Calmodulin-binding transcription activator 5 (CAMTA5) in Arabidopsis thaliana [O23463]

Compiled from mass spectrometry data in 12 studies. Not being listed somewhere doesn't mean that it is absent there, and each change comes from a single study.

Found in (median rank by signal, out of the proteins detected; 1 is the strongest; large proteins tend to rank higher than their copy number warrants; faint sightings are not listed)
cell suspension culture	rank 1900 of 4800 (1 study)
seedling	rank 2700 of 5500 (2 studies, 2000 to 3500)
seed	rank 3600 of 7800 (1 study)
root	rank 4000 of 7100 (4 studies, 2500 to 5600)

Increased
nitrogen starvation vs control with nitrogen, in atg5 knockout — Arabidopsis thaliana plants — 3.6x (n=4)

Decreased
nitrogen starvation vs control with nitrogen, in atg7 knockout — Arabidopsis thaliana plants — 1.8x (n=4)

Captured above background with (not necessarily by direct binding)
TRB3-GFP pull-down vs EDS1-GFP background control — anti-GFP pull-downs from nuclei-enriched extracts of leaves of transgenic Arabidopsis thaliana plants — quantified only in TRB3-GFP (n=3)
3HA-FBW2 pull-down in ago1-27 mutant vs Col-0 control — anti-HA immunoprecipitates from Arabidopsis thaliana seedlings — quantified only in FBW2 in ago1-27 (n=4)

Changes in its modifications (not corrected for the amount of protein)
S197 phosphorylation (O23463): phosphate vs phosphate-starved — Arabidopsis thaliana suspension cell cultures — 4.2x higher (n=4)
S324 phosphorylation (O23463): phosphate vs phosphate-starved — Arabidopsis thaliana suspension cell cultures — 7.7x higher (n=4)
S324 phosphorylation (O23463): phosphate vs phosphite — Arabidopsis thaliana suspension cell cultures — 4.2x higher (n=3)
T305 phosphorylation (O23463): phosphate vs phosphate-starved — Arabidopsis thaliana suspension cell cultures — quantified only in phosphate (n=4)
T307 phosphorylation (O23463): phosphate vs phosphite — Arabidopsis thaliana suspension cell cultures — 8.4x higher (n=3)